Small molecules identified in beef chuck (Bos taurus skeletal muscle)

A piece of beef chuck, a cut of cattle shoulder muscle, was extracted and profiled by liquid chromatography with tandem mass spectrometry. Compounds were named by matching fragment spectra against public reference libraries, so only a small share of what the meat contains receives a name.

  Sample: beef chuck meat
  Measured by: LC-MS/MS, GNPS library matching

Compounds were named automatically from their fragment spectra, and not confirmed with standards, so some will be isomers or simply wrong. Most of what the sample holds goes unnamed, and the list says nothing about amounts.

Anserine; Asp-Phe; Carnosine; Creatine; Histidine; Tryptophan; Tyrosine; Tyrosyl-proline.

Carnosine and its methylated relative anserine are histidine-containing dipeptides that are abundant in vertebrate skeletal muscle, where they buffer pH. Creatine, the store behind muscle phosphocreatine, fits the same tissue. The other dipeptides, Asp-Phe and tyrosyl-proline, most likely come from protein breakdown.